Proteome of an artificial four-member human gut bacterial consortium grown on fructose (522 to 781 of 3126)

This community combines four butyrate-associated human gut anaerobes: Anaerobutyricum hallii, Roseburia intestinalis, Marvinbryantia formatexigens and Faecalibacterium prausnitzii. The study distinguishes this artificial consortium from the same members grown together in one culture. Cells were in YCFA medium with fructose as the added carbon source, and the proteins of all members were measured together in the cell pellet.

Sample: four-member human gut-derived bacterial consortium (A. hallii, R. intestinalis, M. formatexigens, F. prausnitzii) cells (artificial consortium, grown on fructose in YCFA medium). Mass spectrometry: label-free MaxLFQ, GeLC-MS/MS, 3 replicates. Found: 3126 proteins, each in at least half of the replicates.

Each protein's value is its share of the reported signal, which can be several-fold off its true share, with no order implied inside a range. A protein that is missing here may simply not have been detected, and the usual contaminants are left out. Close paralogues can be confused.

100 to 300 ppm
gene_or_accession	name	organism
CS2B02G079300.1		
CS3B02G186000.1.cds1		
CS4B02G140300.2		
CS5B02G481100.1		
CS6A02G062700.1		
CS6A02G303800.1.cds1		
EET58156.1	sodium ion-translocating decarboxylase, beta subunit	Marvinbryantia formatexigens
EET58197.1	carboxyl transferase domain protein	Marvinbryantia formatexigens
EET58235.1	translation elongation factor P	Marvinbryantia formatexigens
EET58401.1	single-strand binding family protein	Marvinbryantia formatexigens
EET58420.1	Transketolase, pyridine binding domain protein	Marvinbryantia formatexigens
EET58678.1	trigger factor	Marvinbryantia formatexigens
EET58798.1	2-dehydro-3-deoxyphosphogluconate aldolase/4-hydroxy-2-oxoglutarate aldolase	Marvinbryantia formatexigens
EET58973.1	ribosomal protein L17	Marvinbryantia formatexigens
EET58976.1	ribosomal protein S4	Marvinbryantia formatexigens
EET59313.1	2,3-bisphosphoglycerate-independent phosphoglycerate mutase	Marvinbryantia formatexigens
EET59516.1	ribosomal subunit interface protein	Marvinbryantia formatexigens
EET59613.1	pyrimidine-nucleoside phosphorylase	Marvinbryantia formatexigens
EET59931.1	ribosomal protein L11	Marvinbryantia formatexigens
EET59932.1	ribosomal protein L1	Marvinbryantia formatexigens
EET60103.1	50S ribosomal protein L3	Marvinbryantia formatexigens
EET60106.1	ribosomal protein L2	Marvinbryantia formatexigens
EET60114.1	ribosomal protein L24	Marvinbryantia formatexigens
EET60115.1	ribosomal protein L5	Marvinbryantia formatexigens
EET60245.1	putative translation elongation factor G	Marvinbryantia formatexigens
EET60556.1	DNA-binding protein HU	Marvinbryantia formatexigens
EET60622.1	ribosomal protein S9	Marvinbryantia formatexigens
EET60699.1	ethanolamine utilization protein EutQ	Marvinbryantia formatexigens
EET60714.1	ethanolamine ammonia-lyase, light subunit	Marvinbryantia formatexigens
EET60821.1	hypothetical protein BRYFOR_07284	Marvinbryantia formatexigens
EET60930.1	hemerythrin HHE cation binding domain protein	Marvinbryantia formatexigens
EET61452.1	hypothetical protein BRYFOR_06627	Marvinbryantia formatexigens
EET61655.1	hydrolyase, tartrate alpha subunit/fumarate domain protein, Fe-S type	Marvinbryantia formatexigens
EET61656.1	FAD binding domain protein	Marvinbryantia formatexigens
EET61674.1	CO dehydrogenase/CO-methylating acetyl-CoA synthase complex, beta subunit	Marvinbryantia formatexigens
EET61695.1	ribosomal protein L19	Marvinbryantia formatexigens
EET62068.1	cell wall-binding repeat protein	Marvinbryantia formatexigens
EET62158.1	S1 RNA binding domain protein	Marvinbryantia formatexigens
EET62612.1	cold-shock DNA-binding domain protein	Marvinbryantia formatexigens
EET62664.1	arabinose-binding protein	Marvinbryantia formatexigens
EET62688.1	glucose-6-phosphate isomerase	Marvinbryantia formatexigens
EET62754.1	cobalt chelatase (CbiK)	Marvinbryantia formatexigens
EET62819.1	mannitol dehydrogenase domain protein	Marvinbryantia formatexigens
WP_005344954.1	30S ribosomal protein S7	Anaerobutyricum hallii
WP_005920250.1	50S ribosomal protein L32	
WP_005922680.1	hypothetical protein	Faecalibacterium prausnitzii
WP_005926533.1	50S ribosomal protein L31	
WP_005928271.1	30S ribosomal protein S21	
WP_005928429.1	3-deoxy-7-phosphoheptulonate synthase	Faecalibacterium prausnitzii
WP_005928706.1	50S ribosomal protein L11 methyltransferase	Faecalibacterium prausnitzii
WP_005928748.1	thioesterase family protein	Faecalibacterium prausnitzii
WP_005929126.1	RNA-binding S4 domain-containing protein	Faecalibacterium prausnitzii
WP_005929193.1	TrkA family potassium uptake protein	Faecalibacterium prausnitzii
WP_005929268.1	glutamine-hydrolyzing carbamoyl-phosphate synthase small subunit	Faecalibacterium prausnitzii
WP_005929272.1	dihydroorotate dehydrogenase	Faecalibacterium prausnitzii
WP_005929274.1	dihydroorotate dehydrogenase electron transfer subunit	Faecalibacterium prausnitzii
WP_005929333.1	elongation factor G	Faecalibacterium prausnitzii
WP_005929342.1	sigma-70 family RNA polymerase sigma factor	Faecalibacterium prausnitzii
WP_005929611.1	histidine phosphatase family protein	Faecalibacterium prausnitzii
WP_005929718.1	hypothetical protein	Faecalibacterium prausnitzii
WP_005929728.1	asparagine--tRNA ligase	Faecalibacterium prausnitzii
WP_005929737.1	hypothetical protein	Faecalibacterium prausnitzii
WP_005930010.1	elongation factor 4	Faecalibacterium prausnitzii
WP_005930023.1	phosphoglucosamine mutase	Faecalibacterium prausnitzii
WP_005930075.1	hypothetical protein	Faecalibacterium prausnitzii
WP_005930190.1	phosphoenolpyruvate--protein phosphotransferase	Faecalibacterium prausnitzii
WP_005930202.1	RNA polymerase sigma factor	Faecalibacterium prausnitzii
WP_005930305.1	1,4-alpha-glucan branching protein GlgB	Faecalibacterium prausnitzii
WP_005930383.1	NADPH-dependent glutamate synthase	Faecalibacterium prausnitzii
WP_005930497.1	UDP-glucose--hexose-1-phosphate uridylyltransferase	Faecalibacterium prausnitzii
WP_005930972.1	phenylalanine--tRNA ligase subunit alpha	Faecalibacterium prausnitzii
WP_005931044.1	phosphopentomutase	Faecalibacterium prausnitzii
WP_005931397.1	mannitol dehydrogenase family protein	Faecalibacterium prausnitzii
WP_005931438.1	5-dehydro-4-deoxy-D-glucuronate isomerase	Faecalibacterium prausnitzii
WP_005931511.1	ribose 5-phosphate isomerase B	Faecalibacterium prausnitzii
WP_005931574.1	sugar ABC transporter ATP-binding protein	Faecalibacterium prausnitzii
WP_005931764.1	bifunctional phosphopantothenoylcysteine decarboxylase/phosphopantothenate--cysteine ligase CoaBC	Faecalibacterium prausnitzii
WP_005931794.1	transporter substrate-binding domain-containing protein	Faecalibacterium prausnitzii
WP_005931857.1	50S ribosomal protein L9	Faecalibacterium prausnitzii
WP_005931869.1	ribonuclease J	Faecalibacterium prausnitzii
WP_005931895.1	MOSC domain-containing protein	Faecalibacterium prausnitzii
WP_005931919.1	hypothetical protein	Faecalibacterium prausnitzii
WP_005932189.1	5-(carboxyamino)imidazole ribonucleotide mutase	Faecalibacterium prausnitzii
WP_005932199.1	phosphoribosylaminoimidazolecarboxamide formyltransferase	Faecalibacterium prausnitzii
WP_005932200.1	phosphoribosylamine--glycine ligase	Faecalibacterium prausnitzii
WP_005932320.1	YhcH/YjgK/YiaL family protein	Faecalibacterium prausnitzii
WP_005932387.1	hypothetical protein	Faecalibacterium prausnitzii
WP_005932606.1	oleate hydratase	Faecalibacterium prausnitzii
WP_005932665.1	sporulation protein YtfJ	Faecalibacterium prausnitzii
WP_005932710.1	C1 family peptidase	Faecalibacterium prausnitzii
WP_005932877.1	Hsp33 family molecular chaperone HslO	Faecalibacterium prausnitzii
WP_005932908.1	formate--tetrahydrofolate ligase	Faecalibacterium prausnitzii
WP_005933006.1	methionine--tRNA ligase	Faecalibacterium prausnitzii
WP_005933079.1	F0F1 ATP synthase subunit beta	Faecalibacterium prausnitzii
WP_005933084.1	F0F1 ATP synthase subunit B	Faecalibacterium prausnitzii
WP_005933098.1	trigger factor	Faecalibacterium prausnitzii
WP_005933122.1	aminopeptidase	Faecalibacterium prausnitzii
WP_005933130.1	translation initiation factor IF-2	Faecalibacterium prausnitzii
WP_005933380.1	alanine--tRNA ligase	Faecalibacterium prausnitzii
WP_005933383.1	histidine triad nucleotide-binding protein	Faecalibacterium prausnitzii
WP_005933505.1	RICIN domain-containing protein	Faecalibacterium prausnitzii
WP_005933702.1	transcription antitermination factor NusB	Faecalibacterium prausnitzii
WP_005933848.1	Asp23/Gls24 family envelope stress response protein	Faecalibacterium prausnitzii
WP_005933865.1	flavodoxin-dependent (E)-4-hydroxy-3-methylbut-2-enyl-diphosphate synthase	Faecalibacterium prausnitzii
WP_005934255.1	rRNA maturation RNase YbeY	Faecalibacterium prausnitzii
WP_005934338.1	aminotransferase class I/II-fold pyridoxal phosphate-dependent enzyme	Faecalibacterium prausnitzii
WP_005934370.1	isoleucine--tRNA ligase	Faecalibacterium prausnitzii
WP_005934385.1	YlbF family regulator	Faecalibacterium prausnitzii
WP_005934433.1	lipolytic enzyme, G-D-S-L	Faecalibacterium prausnitzii
WP_005934483.1	DUF1846 domain-containing protein	Faecalibacterium prausnitzii
WP_005934513.1	alpha/beta hydrolase	Faecalibacterium prausnitzii
WP_005934526.1	iron-containing alcohol dehydrogenase	Faecalibacterium prausnitzii
WP_005934701.1	response regulator transcription factor	Faecalibacterium prausnitzii
WP_005934703.1	redox-regulated ATPase YchF	Faecalibacterium prausnitzii
WP_005934705.1	5'-methylthioadenosine/adenosylhomocysteine nucleosidase	Faecalibacterium prausnitzii
WP_005934814.1	tryptophan--tRNA ligase	Faecalibacterium prausnitzii
WP_005934875.1	ribonuclease Y	Faecalibacterium prausnitzii
WP_005934937.1	redox-sensing transcriptional repressor Rex	Faecalibacterium prausnitzii
WP_005934949.1	hypothetical protein	Faecalibacterium prausnitzii
WP_005935201.1	bifunctional folylpolyglutamate synthase/dihydrofolate synthase	Faecalibacterium prausnitzii
WP_005935208.1	23S rRNA (guanosine(2251)-2'-O)-methyltransferase RlmB	Faecalibacterium prausnitzii
WP_005935301.1	beta-ketoacyl-ACP synthase III	Faecalibacterium prausnitzii
WP_005935350.1	ABC transporter substrate-binding protein	Faecalibacterium prausnitzii
WP_005935533.1	ribonuclease III	Faecalibacterium prausnitzii
WP_005936170.1	rod shape-determining protein	Faecalibacterium prausnitzii
WP_005936506.1	6-phosphofructokinase	Faecalibacterium prausnitzii
WP_006855182.1	homoserine dehydrogenase	Roseburia intestinalis
WP_006855186.1	virion core protein	Roseburia intestinalis
WP_006855202.1	RidA family protein	
WP_006855300.1	3-oxoacyl-[acyl-carrier-protein] reductase	Roseburia intestinalis
WP_006855302.1	enoyl-[acyl-carrier-protein] reductase FabK	Roseburia intestinalis
WP_006855335.1	transcription elongation factor GreA	Roseburia intestinalis
WP_006855404.1	phosphonate ABC transporter ATP-binding protein	
WP_006855518.1	Hsp33 family molecular chaperone HslO	Roseburia intestinalis
WP_006855610.1	phospho-sugar mutase	Roseburia intestinalis
WP_006855789.1	aspartate--tRNA ligase	Roseburia intestinalis
WP_006855825.1	sugar kinase	Roseburia intestinalis
WP_006855870.1	aminotransferase	Roseburia intestinalis
WP_006855913.1	glycosyltransferase family 2 protein	Roseburia intestinalis
WP_006855936.1	ATP-binding cassette domain-containing protein	Roseburia intestinalis
WP_006855937.1	ABC transporter ATP-binding protein	
WP_006855945.1	methyl-accepting chemotaxis protein	Roseburia intestinalis
WP_006856073.1	histidinol dehydrogenase	Roseburia intestinalis
WP_006856121.1	MBL fold metallo-hydrolase	Roseburia intestinalis
WP_006856140.1	hypothetical protein	Roseburia intestinalis
WP_006856154.1	DegV family protein	Roseburia intestinalis
WP_006856172.1	NADPH-dependent glutamate synthase	Roseburia intestinalis
WP_006856187.1	methyl-accepting chemotaxis protein	
WP_006856249.1	cation-transporting P-type ATPase	
WP_006856272.1	hypothetical protein	Roseburia intestinalis
WP_006856273.1	ribose-phosphate pyrophosphokinase	Roseburia intestinalis
WP_006856297.1	response regulator transcription factor	Roseburia intestinalis
WP_006856308.1	phospho-sugar mutase	Roseburia intestinalis
WP_006856368.1	30S ribosomal protein S9	Roseburia intestinalis
WP_006856451.1	protein translocase subunit SecDF	Roseburia intestinalis
WP_006856617.1	30S ribosomal protein S18	
WP_006856628.1	alpha-glucosidase	Roseburia intestinalis
WP_006856629.1	alpha-galactosidase	Roseburia intestinalis
WP_006856634.1	50S ribosomal protein L9	Roseburia intestinalis
WP_006856642.1	thiamine pyrophosphate-binding protein	Roseburia intestinalis
WP_006856689.1	dTDP-4-dehydrorhamnose 3,5-epimerase	Roseburia intestinalis
WP_006856694.1	phosphoglucosamine mutase	Roseburia intestinalis
WP_006856833.1	TRAP transporter substrate-binding protein	Roseburia intestinalis
WP_006856993.1	3-phosphoserine/phosphohydroxythreonine transaminase	Roseburia intestinalis
WP_006856994.1	phosphoglycerate dehydrogenase	Roseburia intestinalis
WP_006857025.1	HAMP domain-containing protein	Roseburia intestinalis
WP_006857146.1	tyrosine--tRNA ligase	Roseburia intestinalis
WP_006857364.1	flagellin	
WP_006857485.1	flagellar basal body-associated FliL family protein	Roseburia intestinalis
WP_006857631.1	recombinase RecA	Roseburia intestinalis
WP_006857858.1	50S ribosomal protein L24	
WP_006857861.1	50S ribosomal protein L29	
WP_006857878.1	orotidine-5'-phosphate decarboxylase	Roseburia intestinalis
WP_006858029.1	threonine synthase	Roseburia intestinalis
WP_006858033.1	RnfABCDGE type electron transport complex subunit B	Roseburia intestinalis
WP_006858039.1	protein-glutamate O-methyltransferase CheR	Roseburia intestinalis
WP_006858049.1	OadG family protein	Roseburia intestinalis
WP_006858056.1	30S ribosomal protein S15	
WP_006858095.1	L-ribulose-5-phosphate 4-epimerase	Roseburia intestinalis
WP_006858175.1	hypothetical protein	Roseburia intestinalis
WP_006858213.1	pyruvate kinase	Roseburia intestinalis
WP_006858217.1	ATP-dependent protease ATP-binding subunit ClpX	Roseburia intestinalis
WP_006858257.1	hypothetical protein	Roseburia intestinalis
WP_006858283.1	glycosyl hydrolase	Roseburia intestinalis
WP_006858336.1	cytidylate kinase-like family protein	Roseburia intestinalis
WP_006858354.1	hypothetical protein	
WP_006858395.1	DUF975 family protein	Roseburia intestinalis
WP_006858550.1	phosphoribosylaminoimidazolecarboxamide formyltransferase	Roseburia intestinalis
WP_006858657.1	redox-regulated ATPase YchF	Roseburia intestinalis
WP_006858688.1	transketolase	Roseburia intestinalis
WP_006858906.1	UMP kinase	
WP_006858947.1	chemotaxis protein CheW	Roseburia intestinalis
WP_006859126.1	DUF2225 domain-containing protein	Roseburia intestinalis
WP_006859127.1	glutamine--tRNA ligase/YqeY domain fusion protein	Roseburia intestinalis
WP_006859165.1	RNA polymerase sigma factor RpoD	Roseburia intestinalis
WP_015520028.1	carbamate kinase	Roseburia intestinalis
WP_015520425.1	glutamate--tRNA ligase	
WP_015521812.1	1-phosphofructokinase	Roseburia intestinalis
WP_015522161.1	HAMP domain-containing protein	Roseburia intestinalis
WP_015559910.1	IMP cyclohydrolase-like protein	Roseburia intestinalis
WP_015559942.1	tryptophan--tRNA ligase	Roseburia intestinalis
WP_015560473.1	UDP-glucose 4-epimerase GalE	Roseburia intestinalis
WP_015561252.1	phosphoribosylformylglycinamidine cyclo-ligase	Roseburia intestinalis
WP_021906549.1	50S ribosomal protein L1	
WP_021907012.1	O-acetylhomoserine aminocarboxypropyltransferase/cysteine synthase	
WP_021907828.1	50S ribosomal protein L4	
WP_021907829.1	50S ribosomal protein L2	Anaerobutyricum hallii
WP_021907831.1	30S ribosomal protein S3	
WP_022112403.1	InlB B-repeat-containing protein	Roseburia intestinalis
WP_022113009.1	elongation factor G	Roseburia intestinalis
WP_022113026.1	RnfABCDGE type electron transport complex subunit D	Roseburia intestinalis
WP_022113087.1	N-acetyl sugar amidotransferase	Roseburia intestinalis
WP_022113196.1	DNA polymerase III subunit beta	Roseburia intestinalis
WP_022113335.1	methionine adenosyltransferase	Roseburia intestinalis
WP_035393390.1	PTS glucose transporter subunit IIA	Faecalibacterium prausnitzii
WP_035393563.1	sulfide/dihydroorotate dehydrogenase-like FAD/NAD-binding protein	Faecalibacterium prausnitzii
WP_035393574.1	phosphate ABC transporter substrate-binding protein	Faecalibacterium prausnitzii
WP_035393707.1	aldose epimerase	Faecalibacterium prausnitzii
WP_035393789.1	PH domain-containing protein	Faecalibacterium prausnitzii
WP_035393842.1	ABC transporter ATP-binding protein	Faecalibacterium prausnitzii
WP_035394155.1	twin-arginine translocation signal domain-containing protein	Faecalibacterium prausnitzii
WP_035394253.1	amidohydrolase	Faecalibacterium prausnitzii
WP_035394446.1	PhoH family protein	Faecalibacterium prausnitzii
WP_035394613.1	response regulator transcription factor	Faecalibacterium prausnitzii
WP_035394699.1	ROK family glucokinase	Faecalibacterium prausnitzii
WP_035394769.1	histidine--tRNA ligase	Faecalibacterium prausnitzii
WP_035394827.1	rubrerythrin family protein	Faecalibacterium prausnitzii
WP_035394877.1	twin-arginine translocation signal domain-containing protein	Faecalibacterium prausnitzii
WP_035394885.1	M3 family oligoendopeptidase	Faecalibacterium prausnitzii
WP_035394911.1	xanthine phosphoribosyltransferase	Faecalibacterium prausnitzii
WP_035395010.1	DegV family protein	Faecalibacterium prausnitzii
WP_035395064.1	malate dehydrogenase	Faecalibacterium prausnitzii
WP_044998454.1	phosphoenolpyruvate--protein phosphotransferase	Roseburia intestinalis
WP_044998651.1	glucuronate isomerase	Roseburia intestinalis
WP_044998875.1	aspartate kinase	Roseburia intestinalis
WP_044998978.1	NADP-dependent malic enzyme	Roseburia intestinalis
WP_044999178.1	alpha/beta fold hydrolase	Roseburia intestinalis
WP_044999248.1	BMP family ABC transporter substrate-binding protein	Roseburia intestinalis
WP_044999444.1	threonine ammonia-lyase	Roseburia intestinalis
WP_044999547.1	aspartate carbamoyltransferase	Roseburia intestinalis
WP_050762763.1	M24 family metallopeptidase	Faecalibacterium prausnitzii
WP_050762818.1	amino acid ABC transporter ATP-binding protein	Faecalibacterium prausnitzii
WP_082210751.1	histidinol-phosphatase HisJ family protein	Faecalibacterium prausnitzii
WP_082210803.1	PFL family protein	Faecalibacterium prausnitzii
WP_096239467.1	NADP-specific glutamate dehydrogenase	Anaerobutyricum hallii
WP_096240551.1	chaperonin GroEL	Anaerobutyricum hallii
WP_096241126.1	30S ribosomal protein S8	Anaerobutyricum hallii
WP_096241302.1	propanediol/glycerol family dehydratase medium subunit	Anaerobutyricum hallii
WP_097771158.1	ATP-dependent Clp protease ATP-binding subunit ClpX	Faecalibacterium prausnitzii
WP_097772530.1	glycine--tRNA ligase	Faecalibacterium prausnitzii
WP_097773091.1	DNA polymerase III subunit beta	Faecalibacterium prausnitzii
WP_098923798.1	ATP synthase F1 subunit gamma	Faecalibacterium prausnitzii
WP_099357181.1	threonine synthase	Faecalibacterium prausnitzii
WP_099357185.1	noncanonical pyrimidine nucleotidase, YjjG family	Faecalibacterium prausnitzii
WP_118592161.1	methyl-accepting chemotaxis protein	Roseburia intestinalis
WP_118772939.1	GTP-binding protein	Roseburia intestinalis
WP_134523005.1	cysteine desulfurase NifS	Roseburia intestinalis
WP_134523057.1	carbohydrate ABC transporter substrate-binding protein	Roseburia intestinalis
WP_134523135.1	efflux RND transporter periplasmic adaptor subunit	Roseburia intestinalis
WP_134523362.1	PTS transporter subunit EIIC	Roseburia intestinalis